**Dusp18 Dual specificity protein phosphatase 18 in Mus musculus**

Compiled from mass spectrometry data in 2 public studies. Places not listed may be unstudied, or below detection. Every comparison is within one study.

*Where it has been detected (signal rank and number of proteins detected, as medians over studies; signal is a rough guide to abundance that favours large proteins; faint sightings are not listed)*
* dentate gyrus granule cell layer: rank 1800 of 3700 (1 study)
* hippocampal CA pyramidal cell layer: rank 2000 of 3800 (1 study)
* soleus muscle: rank 2800 of 4800 (1 study)